## tgt – Queuine tRNA-ribosyltransferase, Pseudomonas aeruginosa

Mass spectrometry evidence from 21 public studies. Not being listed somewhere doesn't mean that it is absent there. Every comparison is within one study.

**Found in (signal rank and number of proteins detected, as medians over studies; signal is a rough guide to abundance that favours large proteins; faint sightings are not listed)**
- pellicle biofilm — no. 470 of 1800 (1 study)
- cultured cells (Pseudomonas aeruginosa with Pseudomonas phage phiKZ) — no. 810 of 3000 (2 studies, 740 to 870)
- cultured cells (Pseudomonas aeruginosa with Pseudomonas phage WCHPA-P1) — no. 1000 of 3400 (1 study)
- cultured cells — no. 1000 of 2800 (16 studies, middle half 720 to 1300)
- intracellular in epithelial cells (Pseudomonas aeruginosa with Homo sapiens) — no. 1400 of 4200 (1 study)

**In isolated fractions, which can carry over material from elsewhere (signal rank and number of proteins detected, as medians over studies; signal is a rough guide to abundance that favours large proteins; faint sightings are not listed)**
- cultured cells, extracellular vesicles — no. 360 of 1800 (1 study)
- cultured cells, soluble fraction — no. 590 of 2200 (1 study)

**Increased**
- oxaborole-resistant mutant 11 vs wild type — Pseudomonas aeruginosa cultured in LB medium to early stationary phase — 1.6× (n=4)
- nutrient-replete growth vs 48 h nitrogen starvation — Pseudomonas aeruginosa UCBPP-PA14 cells in MOPS minimal medium — 2.9× (n=4)
- 3 h vs 1 h of growth — Pseudomonas aeruginosa PA14 liquid cultures — 1.5× (n=4)

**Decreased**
- 10 µM calprotectin vs untreated — Pseudomonas aeruginosa PA14 cells grown in metal-replete chemically defined medium — 1.5× (n=5)